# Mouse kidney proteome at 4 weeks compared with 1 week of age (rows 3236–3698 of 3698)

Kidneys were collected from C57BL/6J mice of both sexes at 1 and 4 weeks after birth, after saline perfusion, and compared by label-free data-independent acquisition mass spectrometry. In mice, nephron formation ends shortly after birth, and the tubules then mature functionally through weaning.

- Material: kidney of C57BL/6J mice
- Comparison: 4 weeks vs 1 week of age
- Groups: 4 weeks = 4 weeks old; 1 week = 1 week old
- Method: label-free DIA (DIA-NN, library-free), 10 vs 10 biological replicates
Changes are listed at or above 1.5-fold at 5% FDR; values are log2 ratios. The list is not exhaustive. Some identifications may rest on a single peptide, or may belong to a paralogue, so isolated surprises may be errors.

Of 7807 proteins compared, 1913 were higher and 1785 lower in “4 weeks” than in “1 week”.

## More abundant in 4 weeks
Atpaf1: +0.7, 10/10 agree; Rab35: +0.7, 10/10 agree; Pdp1: +0.7, 10/10 agree; Clmn: +0.7, 10/10 agree; Mrpl20: +0.7, 10/10 agree; Hycc2: +0.7, 10/10 agree; Guk1: +0.7, 10/10 agree; Gde1: +0.7, 10/10 agree; Acot2: +0.7, 10/10 agree; Sdhaf2: +0.7, 10/10 agree; Cyb5d2: +0.7, 8/9 agree; Cab39l: +0.7, 10/10 agree; Esrra: +0.7, 10/10 agree; Kidins220: +0.7, 10/10 agree; Ugp2: +0.7, 10/10 agree.
4930544G11Rik: +0.7, 10/10 agree; Agk: +0.7, 10/10 agree; Ptpn6: +0.7, 10/10 agree; Oxa1l: +0.7, 10/10 agree; Mrps18a: +0.7, 10/10 agree; Dnajb14: +0.7, 7/8 agree; Pex26: +0.7, 10/10 agree; Itpr2: +0.7, 10/10 agree; Tspan4: +0.7, 7/7 agree; Gm5591: +0.7, 10/10 agree; Tkt: +0.7, 10/10 agree; Dlg3: +0.7, 10/10 agree; Gm10358: +0.7, 10/10 agree; Llgl2: +0.7, 10/10 agree; Mrpl23: +0.7, 10/10 agree.
Dram2: +0.7, 10/10 agree; Mrps23: +0.7, 10/10 agree; Pex16: +0.7, 10/10 agree; Flad1: +0.7, 10/10 agree; Pacsin3: +0.7, 10/10 agree; Csf1r: +0.7, 4/4 agree; Bid: +0.7, 10/10 agree; Nme1: +0.7, 10/10 agree; Pank1: +0.7, 10/10 agree; Upp1: +0.7, 10/10 agree; Naxd: +0.7, 10/10 agree; Mrps35: +0.7, 10/10 agree; Sphk2: +0.7, 10/10 agree; Rabgap1l: +0.7, 10/10 agree; Slc35f2: +0.7, 10/10 agree.
Cgref1: +0.7, 10/10 agree; Chchd1: +0.7, 10/10 agree; Gphn: +0.7, 10/10 agree; Hook1: +0.7, 10/10 agree; Isyna1: +0.7, 10/10 agree; Smim8: +0.7, 10/10 agree; Adh1: +0.7, 10/10 agree; Mcf2l: +0.7, 7/7 agree; Dmac2l: +0.7, 10/10 agree; Tmem223: +0.7, 8/9 agree; Bcap29: +0.7, 8/9 agree; Frmd4b: +0.7, 4/5 agree; Thnsl2: +0.7, 10/10 agree; Mrps5: +0.7, 10/10 agree; Ppl: +0.7, 10/10 agree.
Odr4: +0.7, 10/10 agree; Crls1: +0.7, 10/10 agree; Fam210b: +0.7, 10/10 agree; Slc25a28: +0.7, 9/10 agree; Mrps14: +0.7, 10/10 agree; Mrps16: +0.7, 10/10 agree; Mrps17: +0.7, 10/10 agree; Ufsp1: +0.7, 10/10 agree; Mrpl10: +0.7, 10/10 agree; Dnajc28: +0.7, 10/10 agree; Nt5c2: +0.7, 10/10 agree; Prkar2a: +0.7, 10/10 agree; Napsa: +0.7, 10/10 agree; Tmem70: +0.7, 10/10 agree; Ap1s3: +0.7, 9/9 agree.
C1qb: +0.7, 10/10 agree; Mrps27: +0.7, 10/10 agree; Slc31a1: +0.7, 10/10 agree; Mrpl40: +0.7, 10/10 agree; Mrps12: +0.7, 10/10 agree; Fbxo6: +0.7, 10/10 agree; Pc: +0.7, 10/10 agree; Tpd52: +0.7, 10/10 agree; Fat1: +0.7, 8/9 agree; Uck1: +0.7, 10/10 agree; Ebp: +0.7, 10/10 agree; Rab24: +0.7, 10/10 agree; Cend1: +0.7, 10/10 agree; Mrpl44: +0.7, 10/10 agree; Pts: +0.7, 10/10 agree.
Gsr: +0.7, 10/10 agree; Rab21: +0.7, 10/10 agree; Poldip2: +0.7, 10/10 agree; Cyb5r3: +0.7, 10/10 agree; Galnt11: +0.7, 10/10 agree; Mtch1: +0.7, 10/10 agree; Lrrk2: +0.7, 10/10 agree; Ptprc: +0.7, 10/10 agree; Bpifa3: +0.7, 10/10 agree; Nectin1: +0.7, 10/10 agree; Acat2: +0.7, 10/10 agree; Eea1: +0.7, 10/10 agree; Mrps7: +0.7, 10/10 agree; Tmem9b: +0.7, 10/10 agree; Isca1: +0.7, 10/10 agree.
Usp24: +0.7, 10/10 agree; Kif12: +0.7, 10/10 agree; Ciao3: +0.7, 10/10 agree; Rap1a: +0.7, 10/10 agree; Blvra: +0.7, 10/10 agree; Snap23: +0.7, 10/10 agree; Dmac2: +0.7, 10/10 agree; Tmem247: +0.7, 9/9 agree; Rtn3: +0.7, 10/10 agree; Glo1: +0.7, 10/10 agree; Cmpk1: +0.7, 10/10 agree; Tnfaip8: +0.7, 10/10 agree; Cav2: +0.7, 10/10 agree; Calml4: +0.7, 10/10 agree; Sorbs1: +0.7, 10/10 agree.
Slc4a1: +0.7, 10/10 agree; Mrpl19: +0.7, 10/10 agree; Yme1l1: +0.7, 10/10 agree; Mrpl58: +0.7, 10/10 agree; Plxdc2: +0.7, 10/10 agree; Lars2: +0.7, 10/10 agree; Daam2: +0.7, 10/10 agree; Timm21: +0.7, 10/10 agree; Tmed5: +0.7, 10/10 agree; Ctsf: +0.7, 10/10 agree; Rab14: +0.7, 10/10 agree; Mrpl4: +0.7, 10/10 agree; Mrpl15: +0.7, 10/10 agree; Tmem88: +0.7, 6/6 agree; Gsdmc2: +0.7, 10/10 agree.
Exoc3l4: +0.7, 7/7 agree; Amph: +0.7, 10/10 agree; Prkaa2: +0.7, 10/10 agree; Fcer1g: +0.7, 9/9 agree; Hint1: +0.7, 10/10 agree; Mrpl13: +0.7, 10/10 agree; Rab27a: +0.7, 10/10 agree; Xkr5: +0.7, 10/10 agree; Polrmt: +0.7, 10/10 agree; Xpr1: +0.7, 6/6 agree; Cldn2: +0.7, 5/5 agree; Pde1b: +0.7, 10/10 agree; Chchd2: +0.7, 10/10 agree; Rnf181: +0.7, 10/10 agree; Mrpl27: +0.7, 10/10 agree.
Bcl2l1: +0.7, 10/10 agree; Lratd2: +0.7, 10/10 agree; Patj: +0.7, 10/10 agree; Mrpl39: +0.7, 10/10 agree; Pdf: +0.7, 9/10 agree; Mrpl3: +0.7, 10/10 agree; Plpp1: +0.7, 10/10 agree; Mocs1: +0.7, 10/10 agree; Tpd52l1: +0.7, 10/10 agree; Fkbp5: +0.7, 10/10 agree; Bscl2: +0.7, 9/9 agree; Dap3: +0.6, 10/10 agree; Snx15: +0.6, 7/7 agree; Mrps24: +0.6, 10/10 agree; Selenot: +0.6, 10/10 agree.
Mrpl50: +0.6, 10/10 agree; Glrx: +0.6, 10/10 agree; Mrps9: +0.6, 10/10 agree; Tmppe: +0.6, 10/10 agree; Ppp6r2: +0.6, 6/8 agree; Ppm1h: +0.6, 10/10 agree; Slc27a1: +0.6, 10/10 agree; Rras: +0.6, 10/10 agree; Tmem177: +0.6, 10/10 agree; Golt1a: +0.6, 10/10 agree; Vamp5: +0.6, 10/10 agree; Ero1b: +0.6, 7/9 agree; Vars2: +0.6, 10/10 agree; Gbp7: +0.6, 10/10 agree; Pex3: +0.6, 10/10 agree.
Mrpl41: +0.6, 10/10 agree; Dmxl1: +0.6, 10/10 agree; Mrpl49: +0.6, 10/10 agree; Agpat2: +0.6, 10/10 agree; Psmb10: +0.6, 10/10 agree; Stard10: +0.6, 10/10 agree; Tmem186: +0.6, 10/10 agree; Hsd17b11: +0.6, 10/10 agree; Sirt2: +0.6, 10/10 agree; Cept1: +0.6, 10/10 agree; Synj2bp: +0.6, 10/10 agree; Rab15: +0.6, 3/3 agree; Taf7: +0.6, 2/2 agree; Met: +0.6, 10/10 agree; Aktip: +0.6, 10/10 agree.
Gk5: +0.6, 6/6 agree; Mtmr10: +0.6, 9/9 agree; Pbp2: +0.6, 9/9 agree; Eps15: +0.6, 10/10 agree; Casr: +0.6, 10/10 agree; Mrpl45: +0.6, 10/10 agree; Prxl2a: +0.6, 10/10 agree; Mrps11: +0.6, 10/10 agree; Cluh: +0.6, 10/10 agree; Fabp7: +0.6, 8/10 agree; Mogat2: +0.6, 10/10 agree; Pigq: +0.6, 10/10 agree; Rbm47: +0.6, 10/10 agree; Plekhf1: +0.6, 9/10 agree; B2m: +0.6, 10/10 agree.
Rab20: +0.6, 10/10 agree; Adcy6: +0.6, 10/10 agree; Prdx1: +0.6, 10/10 agree; Txn: +0.6, 10/10 agree; Mpst: +0.6, 10/10 agree; Drosha: +0.6, 6/6 agree; Serpinb6b: +0.6, 10/10 agree; Npepl1: +0.6, 10/10 agree; Evpl: +0.6, 10/10 agree; Rragd: +0.6, 6/6 agree; Fhl1: +0.6, 10/10 agree; Aldh1a1: +0.6, 10/10 agree; Mrps31: +0.6, 10/10 agree; Mtrf1l: +0.6, 10/10 agree; Spink1: +0.6, 10/10 agree.
Mrpl34: +0.6, 10/10 agree; Stim1: +0.6, 10/10 agree; Gmpr: +0.6, 10/10 agree; Ca4: +0.6, 10/10 agree; Mrpl9: +0.6, 10/10 agree; Ptprd: +0.6, 10/10 agree; Stx7: +0.6, 10/10 agree; Gsto1: +0.6, 10/10 agree; Mrpl38: +0.6, 10/10 agree; Arpc5l: +0.6, 10/10 agree; As3mt: +0.6, 10/10 agree; Pfkm: +0.6, 10/10 agree; Mindy2: +0.6, 8/8 agree; Renbp: +0.6, 10/10 agree; Ehd2: +0.6, 10/10 agree.
Rala: +0.6, 10/10 agree; Grtp1: +0.6, 10/10 agree; Ezr: +0.6, 10/10 agree; Itgb6: +0.6, 10/10 agree; Atl2: +0.6, 10/10 agree; Atp11c: +0.6, 10/10 agree; Eif4a2: +0.6, 10/10 agree; Ehd1: +0.6, 10/10 agree; Tbc1d10a: +0.6, 10/10 agree; Abcb6: +0.6, 10/10 agree; Ppa1: +0.6, 10/10 agree; Gls: +0.6, 10/10 agree; Cib1: +0.6, 6/6 agree; Marchf5: +0.6, 10/10 agree; Itpr1: +0.6, 10/10 agree.
Smpdl3a: +0.6, 10/10 agree; Ccs: +0.6, 10/10 agree; Vmn2r97: +0.6, 10/10 agree; C1galt1: +0.6, 10/10 agree; Tbcel: +0.6, 10/10 agree; Mrpl28: +0.6, 10/10 agree; Bad: +0.6, 10/10 agree; Serpinb9: +0.6, 10/10 agree; Rras2: +0.6, 10/10 agree; Prxl2b: +0.6, 10/10 agree; Mrps30: +0.6, 10/10 agree; Rab3a: +0.6, 10/10 agree; Tomm20: +0.6, 10/10 agree; H2-Q10: +0.6, 10/10 agree; Parvb: +0.6, 8/9 agree.
Plpp2: +0.6, 10/10 agree; Clic4: +0.6, 10/10 agree; Pgp: +0.6, 10/10 agree; Ptcd3: +0.6, 10/10 agree; Exoc6: +0.6, 10/10 agree; Tusc2: +0.6, 5/5 agree; Mrpl47: +0.6, 10/10 agree; Mrpl22: +0.6, 10/10 agree; Rassf6: +0.6, 10/10 agree; Flot2: +0.6, 10/10 agree; Tomm40: +0.6, 10/10 agree; Ralgapa2: +0.6, 10/10 agree; Cenpw: +0.6, 6/6 agree; Dgat1: +0.6, 10/10 agree; Ppm1b: +0.6, 10/10 agree.
Bend7: +0.6, 10/10 agree; Lrrc1: +0.6, 10/10 agree; Acsl4: +0.6, 10/10 agree; Wdr13: +0.6, 10/10 agree; Cmip: +0.6, 9/10 agree; Deptor: +0.6, 10/10 agree; Eps8: +0.6, 10/10 agree; Idi1: +0.6, 10/10 agree; Stx17: +0.6, 6/7 agree; Mrpl24: +0.6, 10/10 agree; Mrpl53: +0.6, 10/10 agree; Vps13a: +0.6, 10/10 agree; Mrpl46: +0.6, 10/10 agree; Mrps18c: +0.6, 10/10 agree; Pigo: +0.6, 10/10 agree.
Mief1: +0.6, 10/10 agree; B3galnt1: +0.6, 8/9 agree; Sptan1: +0.6, 10/10 agree; Pitrm1: +0.6, 10/10 agree; Sra1: +0.6, 10/10 agree.

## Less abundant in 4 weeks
Mrfap1: -0.6, 8/8 agree; Phf3: -0.6, 6/6 agree; Ptpn9: -0.6, 10/10 agree; Rbm39: -0.6, 10/10 agree; Tbl1xr1: -0.6, 4/5 agree; Casp9: -0.6, 10/10 agree; Nr2c2: -0.6, 9/10 agree; Rps6kb1: -0.6, 9/9 agree; Col16a1: -0.6, 3/3 agree; Kdm6a: -0.6, 10/10 agree; Eif4enif1: -0.6, 2/2 agree; Tial1: -0.6, 10/10 agree; Ypel5: -0.6, 10/10 agree; Rnmt: -0.6, 10/10 agree; Rrs1: -0.6, 10/10 agree; Nup155: -0.6, 10/10 agree; Mau2: -0.6, 10/10 agree; Mmrn1: -0.6, 3/3 agree; Sart1: -0.6, 10/10 agree; Grk5: -0.6, 7/7 agree.
Mnat1: -0.6, 8/10 agree; Akap13: -0.6, 10/10 agree; Polr2a: -0.6, 10/10 agree; Prkar1a: -0.6, 10/10 agree; Cpsf1: -0.6, 10/10 agree; Pgm5: -0.6, 10/10 agree; Tubg1: -0.6, 10/10 agree; Ric8a: -0.6, 10/10 agree; Keap1: -0.6, 10/10 agree; Ppan: -0.6, 9/9 agree; Mrto4: -0.6, 10/10 agree; Nip7: -0.6, 9/9 agree; Csnk2a1: -0.6, 10/10 agree; Hexim1: -0.6, 10/10 agree; Gar1: -0.6, 10/10 agree; Cggbp1: -0.6, 10/10 agree; Ovca2: -0.6, 10/10 agree; Txnip: -0.6, 9/10 agree; F2: -0.6, 10/10 agree; Scaf11: -0.6, 10/10 agree.
Ncor1: -0.6, 9/10 agree; Ccnl1: -0.6, 10/10 agree; Prp4k: -0.6, 10/10 agree; Aamp: -0.6, 10/10 agree; Pigk: -0.6, 10/10 agree; Heatr3: -0.6, 10/10 agree; Mier1: -0.6, 7/8 agree; Gm50478: -0.6, 10/10 agree; Ercc2: -0.6, 7/7 agree; Dlgap4: -0.6, 10/10 agree; Dsg2: -0.6, 8/10 agree; Kmt2d: -0.6, 9/10 agree; Polr2i: -0.6, 10/10 agree; Nup205: -0.6, 10/10 agree; Nsun2: -0.6, 10/10 agree; Csnk2a2: -0.6, 10/10 agree; Rpp30: -0.6, 10/10 agree; Kbtbd2: -0.6, 2/2 agree; Ddx46: -0.6, 10/10 agree; Txlna: -0.6, 10/10 agree.
Pias2: -0.6, 5/5 agree; Zfp777: -0.6, 8/8 agree; Nsa2: -0.6, 7/7 agree; Srgap1: -0.6, 4/4 agree; Gpalpp1: -0.6, 8/9 agree; Fgg: -0.6, 9/10 agree; Tinagl1: -0.6, 10/10 agree; Galnt2: -0.6, 10/10 agree; Gtf3c1: -0.6, 10/10 agree; Cldn4: -0.6, 10/10 agree; Lrch3: -0.6, 10/10 agree; Serpind1: -0.6, 10/10 agree; Zc3h18: -0.6, 10/10 agree; Bbx: -0.6, 9/10 agree; Gsta5: -0.6, 10/10 agree; Trrap: -0.6, 10/10 agree; Ubap2l: -0.6, 10/10 agree; Map4k4: -0.6, 10/10 agree; Wdr73: -0.6, 8/10 agree; Spcs2: -0.6, 10/10 agree.
Rprd1b: -0.6, 10/10 agree; H1-4: -0.6, 10/10 agree; Ubr5: -0.6, 10/10 agree; Ube4b: -0.6, 10/10 agree; Actn1: -0.6, 10/10 agree; Mcoln3: -0.6, 5/5 agree; Prpf31: -0.6, 10/10 agree; St3gal6: -0.6, 10/10 agree; Rsl1d1: -0.6, 10/10 agree; Lsm4: -0.6, 10/10 agree; Slc41a3: -0.6, 2/2 agree; Cnot11: -0.6, 10/10 agree; Exosc2: -0.6, 10/10 agree; Camk2g: -0.6, 10/10 agree; Suz12: -0.6, 10/10 agree; Ap3s1: -0.6, 10/10 agree; Mapda: -0.6, 7/7 agree; Dip2a: -0.6, 9/10 agree; Jmjd7: -0.6, 8/8 agree; Brix1: -0.6, 10/10 agree.
Rnaset2a/Rnaset2b: -0.6, 10/10 agree; Golm1: -0.6, 5/5 agree; Dnajc9: -0.6, 10/10 agree; Prep: -0.6, 10/10 agree; Srrt: -0.6, 10/10 agree; Znf622: -0.6, 8/9 agree; Ints9: -0.6, 10/10 agree; Clns1a: -0.6, 10/10 agree; Plscr3: -0.6, 10/10 agree; Txnl4a: -0.6, 10/10 agree; Myo9a: -0.6, 9/10 agree; Casp3: -0.6, 10/10 agree; Ggcx: -0.6, 8/8 agree; Ift81: -0.6, 10/10 agree; Utp20: -0.6, 9/10 agree; Bzw1: -0.6, 10/10 agree; Prcp: -0.6, 10/10 agree; Mettl1: -0.6, 10/10 agree; Ints14: -0.6, 10/10 agree; Ppp1r9b: -0.6, 10/10 agree.
Gaa: -0.6, 10/10 agree; Gtpbp4: -0.6, 10/10 agree; Trim26: -0.6, 4/4 agree; Nop16: -0.6, 10/10 agree; Ppip5k2: -0.6, 10/10 agree; Tmem209: -0.6, 10/10 agree; Luc7l3: -0.6, 10/10 agree; Ergic2: -0.6, 10/10 agree; Lsm2: -0.6, 10/10 agree; Wdr4: -0.6, 10/10 agree; Rrbp1: -0.6, 10/10 agree; Abcb9: -0.6, 8/9 agree; Nolc1: -0.6, 10/10 agree; Nelfb: -0.6, 10/10 agree; Tmem237: -0.6, 2/2 agree; Afm: -0.6, 9/10 agree; Exosc1: -0.6, 10/10 agree; Psme3: -0.6, 10/10 agree; Slc35b4: -0.6, 10/10 agree; Dpy30: -0.6, 10/10 agree.
Prim2: -0.6, 10/10 agree; Ubr2: -0.6, 9/9 agree; Cdc42ep1: -0.6, 10/10 agree; Rint1: -0.6, 8/10 agree; Fgb: -0.6, 9/10 agree; Elavl1: -0.6, 10/10 agree; Mllt6: -0.6, 10/10 agree; Cblif: -0.6, 3/3 agree; Nup37: -0.6, 10/10 agree; Fer: -0.6, 6/7 agree; Kdm1b: -0.6, 6/8 agree; Rps6ka1: -0.6, 10/10 agree; Gga2: -0.6, 10/10 agree; Map3k20: -0.6, 8/9 agree; Mylk: -0.6, 10/10 agree; Nek3: -0.6, 5/5 agree; Naalad2: -0.6, 10/10 agree; Cnot9: -0.6, 10/10 agree.